== Whole-cell proteome of Aliivibrio fischeri ES114 grown at low, optimal and high salinity [1-418 of 837] ==

Aliivibrio fischeri is a marine bacterium best known as the light-producing symbiont of the Hawaiian bobtail squid. Strain ES114 was grown to mid-exponential phase in liquid LBS medium at low, optimal and high NaCl concentrations, and whole cells were lysed in SDS and digested with trypsin. Proteins were quantified by label-free data-independent (SWATH) mass spectrometry, and the three salinity conditions are pooled here to describe what the cells contain overall.

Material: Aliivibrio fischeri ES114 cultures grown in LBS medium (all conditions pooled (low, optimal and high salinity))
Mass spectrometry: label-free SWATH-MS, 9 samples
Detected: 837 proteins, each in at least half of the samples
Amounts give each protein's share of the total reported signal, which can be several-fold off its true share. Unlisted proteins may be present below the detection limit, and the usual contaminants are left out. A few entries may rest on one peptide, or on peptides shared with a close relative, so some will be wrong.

Gene	Name	Amount (%)
rplA	Large ribosomal subunit protein uL1	2.8
rplL	Large ribosomal subunit protein bL12	2.6
ahpC	Thioredoxin peroxidase	1.9
tufA	Elongation factor Tu	1.8
VF_1010	Porin domain-containing protein	1.7
rpsD	Small ribosomal subunit protein uS4	1.5
rpsU	Small ribosomal subunit protein bS21	1.4
rpsS	Small ribosomal subunit protein uS19	1.4
rplB	Large ribosomal subunit protein uL2	1.4
rpoA	DNA-directed RNA polymerase subunit alpha	1.4
VF_0274	Immunogenic protein	1.2
eno	Enolase	1.2
rplQ	Large ribosomal subunit protein bL17	1.2
dnaK2	Chaperone protein DnaK 2	1.1
rplE	Large ribosomal subunit protein uL5	1
tig	Trigger factor	1
rpsG	Small ribosomal subunit protein uS7	0.97
sucB	Dihydrolipoyllysine-residue succinyltransferase component of 2-oxoglutarate dehydrogenase complex	0.97
groEL	Chaperonin GroEL	0.96
rplD	Large ribosomal subunit protein uL4	0.86
mdh	Malate dehydrogenase	0.86
sucC	Succinate--CoA ligase [ADP-forming] subunit beta	0.84
rplK	Large ribosomal subunit protein uL11	0.78
fusA2	Elongation factor G 2	0.78
rplI	Large ribosomal subunit protein bL9	0.77
hupB	HU, DNA-binding transcriptional regulator, beta subunit	0.77
rpsH	Small ribosomal subunit protein uS8	0.76
pal	Peptidoglycan-associated lipoprotein	0.73
rpsP	Small ribosomal subunit protein bS16	0.71
pgk	Phosphoglycerate kinase	0.67
crr	PTS system glucose-specific EIIA component	0.67
hupA	HU, DNA-binding transcriptional regulator, alpha subunit	0.63
rpsL	Small ribosomal subunit protein uS12	0.61
rpsE	Small ribosomal subunit protein uS5	0.61
atpD	ATP synthase subunit beta	0.6
adk	Adenylate kinase	0.56
rpmC	Large ribosomal subunit protein uL29	0.55
rplT	Large ribosomal subunit protein bL20	0.54
rpsK	Small ribosomal subunit protein uS11	0.53
rplF	Large ribosomal subunit protein uL6	0.52
rpsC	Small ribosomal subunit protein uS3	0.5
VF_1775	Isocitrate dehydrogenase [NADP]	0.5
fbaA	Fructose-bisphosphate aldolase	0.49
ftsZ	Cell division protein FtsZ	0.48
ptsH	Phosphocarrier protein HPr	0.48
ompU	Outer membrane protein U porin OmpU	0.47
rpsJ	Small ribosomal subunit protein uS10	0.47
groES	Co-chaperonin GroES	0.45
secB	Protein-export protein SecB	0.45
rpsB	Small ribosomal subunit protein uS2	0.44
glnA	Glutamine synthetase	0.44
tsf	Elongation factor Ts	0.44
rplM	Large ribosomal subunit protein uL13	0.44
atpA	ATP synthase subunit alpha	0.43
VF_1011	Porin domain-containing protein	0.43
flaE	Flagellin	0.43
rpsA	30S ribosomal protein S1	0.43
flaC	Flagellin	0.43
rpoZ	DNA-directed RNA polymerase subunit omega	0.42
rpoC	DNA-directed RNA polymerase subunit beta'	0.42
ushA	5'-nucleotidase	0.42
rpmG	Large ribosomal subunit protein bL33	0.41
fabG	3-oxoacyl-[acyl-carrier-protein] reductase	0.39
rpsM	Small ribosomal subunit protein uS13	0.39
glyA	Serine hydroxymethyltransferase	0.37
gpmI	2,3-bisphosphoglycerate-independent phosphoglycerate mutase	0.37
infC	Translation initiation factor IF-3	0.37
fkpA	Peptidyl-prolyl cis-trans isomerase	0.36
rplV	Large ribosomal subunit protein uL22	0.36
fabV	Enoyl-[acyl-carrier-protein] reductase [NADH]	0.35
rplX	Large ribosomal subunit protein uL24	0.34
ftnA	Ferritin	0.33
rplN	Large ribosomal subunit protein uL14	0.33
ihfA	Integration host factor subunit alpha	0.33
atpF	ATP synthase subunit b	0.32
frr	Ribosome-recycling factor	0.32
nusG	Transcription termination/antitermination protein NusG	0.32
aroG	Phospho-2-dehydro-3-deoxyheptonate aldolase	0.31
iscU	Iron-sulfur cluster assembly scaffold protein IscU	0.31
add	Adenosine deaminase	0.3
dppA	Dipeptide-binding protein DppA	0.3
gltA	Citrate synthase	0.3
trxA	Thioredoxin	0.29
VF_2151	Iron(III) ABC transporter, periplasmic binding protein	0.29
rpsF	Small ribosomal subunit protein bS6	0.28
sdhB	Succinate dehydrogenase iron-sulfur subunit	0.28
glpK	Glycerol kinase	0.28
htpG	Chaperone protein HtpG	0.28
acnB	Aconitate hydratase B	0.27
mshA	MSHA pilin protein MshA	0.27
nfuA	Fe/S biogenesis protein NfuA	0.27
sucD	Succinate--CoA ligase [ADP-forming] subunit alpha	0.27
rpmA	Large ribosomal subunit protein bL27	0.27
dnaJ	Chaperone protein DnaJ	0.27
VF_A0389	Methyl-accepting chemotaxis protein	0.26
deoC	Deoxyribose-phosphate aldolase	0.26
hslU	ATP-dependent protease ATPase subunit HslU	0.26
aceF	Acetyltransferase component of pyruvate dehydrogenase complex	0.25
rplP	Large ribosomal subunit protein uL16	0.24
fabB	3-oxoacyl-[acyl-carrier-protein] synthase 1	0.24
skp	Chaperone protein skp	0.24
rpsR	Small ribosomal subunit protein bS18	0.24
metQ	Lipoprotein	0.23
rpmF	Large ribosomal subunit protein bL32	0.22
grxD	Glutaredoxin	0.22
yfgD	Arsenate reductase	0.22
glyS	Glycine--tRNA ligase beta subunit	0.22
upp	Uracil phosphoribosyltransferase	0.22
rbsB	Autoinducer 2-binding periplasmic protein LuxP	0.21
accA	Acetyl-coenzyme A carboxylase carboxyl transferase subunit alpha	0.21
rpsN	Small ribosomal subunit protein uS14	0.21
rpoD	RNA polymerase sigma factor RpoD	0.21
ald	Alanine dehydrogenase	0.21
sodB	Superoxide dismutase	0.21
yfeN	Conserved outer membrane protein	0.21
proX	Glycine betaine transporter subunit	0.21
napB	Periplasmic nitrate reductase, electron transfer subunit	0.2
dsbA	Thiol:disulfide interchange protein	0.2
gapA	Glyceraldehyde-3-phosphate dehydrogenase	0.2
purA	Adenylosuccinate synthetase	0.2
dksA	RNA polymerase-binding transcription factor DksA	0.2
ibpA	Heat shock chaperone	0.2
ndk	Nucleoside diphosphate kinase	0.2
aceE	Pyruvate dehydrogenase E1 component	0.19
rplS	Large ribosomal subunit protein bL19	0.19
rpiA	Ribose-5-phosphate isomerase A	0.19
VF_2251	GatB/YqeY domain protein	0.19
rpmE	Large ribosomal subunit protein bL31	0.19
alaS	Alanine--tRNA ligase	0.19
recA	Protein RecA	0.19
greA	Transcription elongation factor GreA	0.19
tolC	Transport channel	0.18
ptsI	Phosphoenolpyruvate-protein phosphotransferase	0.18
nqrF	Na(+)-translocating NADH-quinone reductase subunit F	0.18
argT	Lysine/arginine/ornithine transporter subunit	0.18
modA2	Molybdate ABC transporter, periplasmic binding protein ModA	0.18
pgm	Phosphoglucomutase	0.18
aroK	Shikimate kinase	0.18
ddhC	CDP-4-dehydro-6-deoxy-D-glucose 3-dehydratase	0.17
efp	Elongation factor P	0.17
leuB	3-isopropylmalate dehydrogenase	0.17
fliY	Cystine-binding protein	0.16
rpsI	Small ribosomal subunit protein uS9	0.16
mog	Molybdopterin adenylyltransferase	0.16
rpoB	DNA-directed RNA polymerase subunit beta	0.16
yqhD	Alcohol dehydrogenase, NAD(P)-dependent	0.16
acpP	Acyl carrier protein	0.16
grpE	Protein GrpE	0.16
VF_1240	Nucleotide-binding protein VF_1240	0.15
luxS	S-ribosylhomocysteine lyase	0.15
grxA	Glutaredoxin 1, redox coenzyme for ribonucleotide reductase (RNR1a)	0.15
tal	Transaldolase	0.15
atpG	ATP synthase gamma chain	0.15
rho	Transcription termination factor Rho	0.15
hflK	Protein HflK	0.15
rplW	Large ribosomal subunit protein uL23	0.15
deoD2	Purine nucleoside phosphorylase DeoD-type 2	0.15
prs	Ribose-phosphate pyrophosphokinase	0.15
pepD	Cytosol non-specific dipeptidase	0.14
secA	Protein translocase subunit SecA	0.14
hns	Global DNA-binding transcriptional dual regulator H-NS	0.14
glpD	Glycerol-3-phosphate dehydrogenase	0.14
fklB	Peptidyl-prolyl cis-trans isomerase	0.14
pepB	Aminopeptidase B	0.14
kdsA	2-dehydro-3-deoxyphosphooctonate aldolase	0.13
VF_1190	Uncharacterized iron-regulated protein	0.13
maeB	NADP-dependent malic enzyme	0.13
dapA	4-hydroxy-tetrahydrodipicolinate synthase	0.13
ribH	6,7-dimethyl-8-ribityllumazine synthase	0.13
crp	DNA-binding transcriptional regulator CRP	0.13
ribB	3,4-dihydroxy-2-butanone 4-phosphate synthase	0.13
lpd	Dihydrolipoyl dehydrogenase	0.13
tatA	Sec-independent protein translocase protein TatA	0.13
def	Peptide deformylase	0.13
accC	Biotin carboxylase	0.13
litR	Quorum sensing transcriptional regulator LitR (HapR)	0.12
oppA	Oligopeptide-binding protein OppA	0.12
htpX	Protease HtpX	0.12
clpX	ATP-dependent Clp protease ATP-binding subunit ClpX	0.12
glpQ	Glycerophosphoryl diester phosphodiesterase GlpQ (UgpQ)	0.12
pheS	Phenylalanine--tRNA ligase alpha subunit	0.12
asnS	Asparagine--tRNA ligase	0.12
VF_A0421	inorganic diphosphatase	0.12
htrG	Predicted signal transduction protein (SH3 domain)	0.12
atpH	ATP synthase subunit delta	0.12
zapB	Cell division protein ZapB	0.12
cycA	Cytochrome c4	0.12
lipA	Lipoyl synthase	0.11
rplO	Large ribosomal subunit protein uL15	0.11
metK	S-adenosylmethionine synthase	0.11
flaD	Flagellin	0.11
carA	Carbamoyl phosphate synthase small chain	0.11
serS	Serine--tRNA ligase	0.11
yjgF	Ketoacid-binding protein	0.11
ilvD	Dihydroxy-acid dehydratase	0.11
pykA	Pyruvate kinase	0.11
rpmB	Large ribosomal subunit protein bL28	0.11
accD	Acetyl-coenzyme A carboxylase carboxyl transferase subunit beta	0.11
VF_B0013	CobQ/CobB/MinD/ParA nucleotide binding domain-containing protein	0.11
VF_0721	Peptidyl-prolyl cis-trans isomerase	0.11
ihfB	Integration host factor subunit beta	0.11
pepA	Probable cytosol aminopeptidase	0.11
deoB	Phosphopentomutase	0.11
pfkA	ATP-dependent 6-phosphofructokinase	0.11
pnp	Polyribonucleotide nucleotidyltransferase	0.11
cheW	Chemotaxis coupling protein CheW	0.11
gltX	Glutamate--tRNA ligase	0.11
gpt	Xanthine-guanine phosphoribosyltransferase	0.11
bcp	thioredoxin-dependent peroxiredoxin	0.1
cspD	Cold shock-like protein CspD	0.1
VF_0646	Thiol:disulfide interchange protein	0.1
infB	Translation initiation factor IF-2	0.1
accB	Biotin carboxyl carrier protein of acetyl-CoA carboxylase	0.099
ppiD	Periplasmic chaperone PpiD	0.099
nusB	Transcription antitermination protein NusB	0.099
VF_1662	Hypothetical DNA binding protein	0.098
tgt	Queuine tRNA-ribosyltransferase	0.098
VF_2520	Cytochrome c5	0.098
adhE	Aldehyde-alcohol dehydrogenase	0.097
map	Methionine aminopeptidase	0.097
cmk	Cytidylate kinase	0.097
cpdB	2',3'-cyclic-nucleotide 2'-phosphodiesterase/3'-nucleotidase	0.096
VF_1697	Latent nuclear antigen	0.095
rplY	Large ribosomal subunit protein bL25	0.093
thrC	Threonine synthase	0.092
VF_1284	NAD-specific glutamate dehydrogenase	0.092
nqrA	Na(+)-translocating NADH-quinone reductase subunit A	0.091
hflB	ATP-dependent zinc metalloprotease FtsH	0.091
fur	Ferric uptake regulation protein	0.091
VF_1812	Long-chain fatty acid transport protein	0.091
lysS	Lysine--tRNA ligase	0.09
aspC	Aminotransferase	0.09
deoA	Thymidine phosphorylase	0.09
iscS	Cysteine desulfurase IscS	0.088
valS	Valine--tRNA ligase	0.088
nusA	Transcription termination/antitermination protein NusA	0.087
proQ	RNA chaperone ProQ	0.086
flaA	Flagellin	0.086
VF_2281	2-oxoadipate dioxygenase/decarboxylase	0.086
rplJ	Large ribosomal subunit protein uL10	0.086
rsd	Stationary phase protein, anti sigma-70 factor Rsd	0.085
ssb	Single-stranded DNA-binding protein	0.084
potD2	Putrescine-binding periplasmic protein	0.084
yjjK	Energy-dependent translational throttle protein EttA	0.084
arcA	Aerobic respiration control protein ArcA	0.084
frmA	S-(hydroxymethyl)glutathione dehydrogenase	0.083
VF_2300	Glutaredoxin	0.083
VF_2220	Ubiquinol-cytochrome c reductase iron-sulfur subunit	0.082
fabA	3-hydroxydecanoyl-[acyl-carrier-protein] dehydratase	0.082
glmU	Bifunctional protein GlmU	0.082
VF_1137	Penicillin-binding protein activator LpoB	0.082
carB	Carbamoyl phosphate synthase large chain	0.08
VF_2561	Cold shock protein	0.08
VF_1569	Lipoprotein	0.08
raiA	Stationary phase translation inhibitor and ribosome stability factor RaiA (YfiA)	0.08
VF_1242	Phosphoenolpyruvate synthase	0.08
oadA	Oxaloacetate decarboxylase alpha subunit	0.079
hslJ	Heat shock protein HslJ	0.079
hemB	Delta-aminolevulinic acid dehydratase	0.078
thrA	Bifunctional aspartokinase/homoserine dehydrogenase	0.078
ompR	DNA-binding dual transcriptional regulator OmpR	0.078
acs	Acetyl-coenzyme A synthetase	0.077
gyrB	DNA gyrase subunit B	0.077
apt	Adenine phosphoribosyltransferase	0.076
erpA	Iron-sulfur cluster insertion protein ErpA	0.076
fnlA	UDP-glucose 4-epimerase	0.076
tmaR	Pole-localizer protein TmaR	0.076
serC	Phosphoserine aminotransferase	0.076
hscB	Co-chaperone protein HscB homolog	0.076
VF_0846	Acyl carrier protein	0.076
rpsT	Small ribosomal subunit protein bS20	0.075
rlmE	Ribosomal RNA large subunit methyltransferase E	0.075
sucA	2-oxoglutarate dehydrogenase E1 component	0.072
ccoP	Cbb3-type cytochrome c oxidase subunit	0.072
rnfC	Ion-translocating oxidoreductase complex subunit C	0.072
fabD	Malonyl CoA-acyl carrier protein transacylase	0.072
VF_1657	2-oxoglutarate-dependent ethylene/succinate-forming enzyme	0.072
rsmG	Ribosomal RNA small subunit methyltransferase G	0.071
asnB	asparagine synthase (glutamine-hydrolyzing)	0.071
ybeL	Conserved protein	0.07
hemC	Porphobilinogen deaminase	0.07
pyrH	Uridylate kinase	0.07
pntB	NAD(P) transhydrogenase subunit beta	0.069
prfA	Peptide chain release factor 1	0.069
cheZ	Protein phosphatase CheZ	0.069
hldD	ADP-L-glycero-D-manno-heptose-6-epimerase	0.069
astD	N-succinylglutamate 5-semialdehyde dehydrogenase	0.068
hscA	Chaperone protein HscA homolog	0.068
miaB	tRNA-2-methylthio-N(6)-dimethylallyladenosine synthase	0.068
VF_1640	Uncharacterized protein	0.067
clpB	Chaperone protein ClpB	0.067
trpA	Tryptophan synthase alpha chain	0.066
cspG	DNA-binding transcriptional regulator	0.065
yibN	Predicted rhodanese-related sulfurtransferase	0.065
hisG	ATP phosphoribosyltransferase	0.065
VF_0944	Glutathione synthase/Ribosomal protein S6 modification enzyme (Glutaminyl transferase)	0.065
trxC	Thioredoxin	0.065
rne	Ribonuclease E	0.064
gyrA	DNA gyrase subunit A	0.064
ccoO	Cytochrome c oxidase, cbb3-type, subunit II	0.064
luxT	LuxT transcriptional regulator, TetR family	0.064
flaF	Flagellin	0.063
leuS	Leucine--tRNA ligase	0.063
ilvC	Ketol-acid reductoisomerase (NADP(+))	0.063
VF_1181	Lipoprotein, putative	0.063
pckA	Phosphoenolpyruvate carboxykinase (ATP)	0.063
rplU	Large ribosomal subunit protein bL21	0.063
trpB	Tryptophan synthase beta chain	0.063
trpS	Tryptophan--tRNA ligase	0.062
VF_A0818	Conserved protein	0.062
pykF	Pyruvate kinase	0.061
VF_A0407	Cytochrome c	0.061
VF_A0501	DUF3069 domain-containing protein	0.06
hisB	Histidine biosynthesis bifunctional protein HisB	0.06
lon	Lon protease	0.06
hisP	Histidine/lysine/arginine/ornithine transporter subunit	0.059
ubiE	Ubiquinone/menaquinone biosynthesis C-methyltransferase UbiE	0.058
VF_A0173	3-hydroxyisobutyrate dehydrogenase	0.058
lrp	Leucine-responsive regulatory protein	0.058
ydfG	L-allo-threonine dehydrogenase, NAD(P)-binding	0.058
purB	Adenylosuccinate lyase	0.058
VF_A0598	Phospholipid/glycerol acyltransferase domain-containing protein	0.057
fnr	Transcriptional regulatory protein Fnr, global regulator of anaerobic growth	0.057
panB1	3-methyl-2-oxobutanoate hydroxymethyltransferase 1	0.057
flgM	Negative regulator of flagellin synthesis	0.056
VF_A1163	Outer membrane protein	0.056
rraA	Regulator of ribonuclease activity A	0.056
guaA	GMP synthase [glutamine-hydrolyzing]	0.056
VF_1195	MarR family transcriptional regulator	0.055
pcp	Pyrrolidone-carboxylate peptidase	0.055
typA	Large ribosomal subunit assembly factor BipA	0.055
yihD	Conserved protein	0.054
VF_2040	DUF4325 domain-containing protein	0.054
malE	Maltodextrin-binding protein	0.054
clpP	ATP-dependent Clp protease proteolytic subunit	0.054
udk	Uridine kinase	0.053
VF_A0853	Zinc-carboxypeptidase	0.053
proA	Gamma-glutamyl phosphate reductase	0.053
cysK	Cysteine synthase	0.052
VF_1451	Nuclease	0.052
VF_B0034	Uncharacterized protein	0.052
VF_A0150	Probable transcriptional regulatory protein VF_A0150	0.052
bolA	DNA-binding transcriptional regulator BolA	0.052
ureG	Urease accessory protein UreG	0.051
tkt1	Transketolase 1	0.051
fre	Flavin reductase	0.051
VF_0145	Mannose-1-phosphate guanyltransferase	0.051
fabZ	3-hydroxyacyl-[acyl-carrier-protein] dehydratase FabZ	0.051
leuD	3-isopropylmalate dehydratase small subunit	0.051
nagK	N-acetyl-D-glucosamine kinase	0.051
VF_A0448	Methyl-accepting chemotaxis protein	0.05
sdhA	Succinate dehydrogenase flavoprotein subunit	0.05
ycfP	UPF0227 protein VF_1142	0.05
VF_0657	Succinylglutamate desuccinylase/aspartoacylase family protein	0.05
nadE	NH(3)-dependent NAD(+) synthetase	0.049
astB	N-succinylarginine dihydrolase	0.049
galU	UTP--glucose-1-phosphate uridylyltransferase	0.048
VF_2236	Methyl-accepting chemotaxis protein	0.048
seqA	Negative modulator of initiation of replication	0.048
yigL	Predicted hydrolase	0.048
flgE	Flagellar hook protein FlgE	0.048
hemE	Uroporphyrinogen decarboxylase	0.048
cdd	Cytidine deaminase	0.047
udp	Uridine phosphorylase	0.047
ybgL	Predicted lactam utilization protein	0.047
tpiA	Triosephosphate isomerase	0.047
mreB	Cell shape-determining protein MreB	0.047
neuA	Acylneuraminate cytidylyltransferase	0.046
pyrG	CTP synthase	0.046
maeA	NAD-dependent malic enzyme	0.046
ndh	Respiratory NADH dehydrogenase 2/cupric reductase	0.046
pgl	6-phosphogluconolactonase	0.045
usg	Aspartate-semialdehyde dehydrogenase	0.045
fbp	Fructose-1,6-bisphosphatase class 1	0.045
mnmA	tRNA-specific 2-thiouridylase MnmA	0.045
pflB	Formate acetyltransferase	0.044
VF_A0619	Glutathione peroxidase	0.044
potD1	Putrescine-binding periplasmic protein	0.044
metJ	Met repressor	0.044
prmA	Ribosomal protein L11 methyltransferase	0.044
cheY	Chemotaxis protein CheY-3	0.044
dapD	2,3,4,5-tetrahydropyridine-2,6-dicarboxylate N-succinyltransferase	0.044
argD	Acetylornithine aminotransferase	0.044
argS	Arginine--tRNA ligase	0.044
napA	Periplasmic nitrate reductase	0.044
minE	Cell division topological specificity factor	0.043
VF_A0426	UPF0434 protein VF_A0426	0.043
dapB	4-hydroxy-tetrahydrodipicolinate reductase	0.043
guaB	Inosine-5'-monophosphate dehydrogenase	0.043
VF_1187	Uncharacterized protein	0.042
VF_1517	DnaK-related protein	0.042
pheT	Phenylalanine--tRNA ligase beta subunit	0.042
grcA	Autonomous glycyl radical cofactor	0.041
pflA	Pyruvate formate-lyase-activating enzyme	0.041
fumB	Fumarate hydratase class I	0.041
VF_0140	UDP-N-acetylglucosamine 4,6-dehydratase	0.041
VF_0863	Cytochrome c	0.041
cheB	Protein-glutamate methylesterase/protein-glutamine glutaminase	0.04
pntA	NAD(P) transhydrogenase subunit alpha	0.04
hisF	Imidazole glycerol phosphate synthase subunit HisF	0.04
nagE	Fused N-acetyl glucosamine specific PTS enzyme: IIC and IIB components	0.04
VF_A0391	ABC transporter amino acid-binding protein	0.04
metF	Methylenetetrahydrofolate reductase	0.04
VF_0988	DUF481 domain-containing protein	0.039
ftsY	Signal recognition particle receptor FtsY	0.039
hisD	Histidinol dehydrogenase	0.039
VF_2239	TIGR00153 family protein	0.039
btuB	Vitamin B12 transporter BtuB	0.039
nlpB	Outer membrane protein assembly factor BamC	0.039
tmk	Thymidylate kinase	0.038
tas	Predicted oxidoreductase, NADP(H)-dependent aldo-keto reductase	0.038
ackA1	Acetate kinase 1	0.038
ppiB	Peptidyl-prolyl cis-trans isomerase	0.038
proS	Proline--tRNA ligase	0.037
glyQ	Glycine--tRNA ligase alpha subunit	0.037
pdxJ	Pyridoxine 5'-phosphate synthase	0.037
VF_0433	Putative pre-16S rRNA nuclease	0.037
VF_0777	Methyl-accepting chemotaxis protein	0.036

Ribosomal proteins of both subunits, elongation factors Tu and G, and the chaperones DnaK, GroEL and trigger factor make up much of the top of the list, as expected for fast-growing cells. The peroxiredoxin AhpC, the nucleoid-associated HU subunits HupA and HupB, and the outer-membrane porin OmpU are also abundant. Glycolytic and TCA-cycle enzymes such as enolase, phosphoglycerate kinase, malate dehydrogenase and succinyl-CoA synthetase are prominent as well. Values are each protein's share of the total measured intensity, not absolute amounts.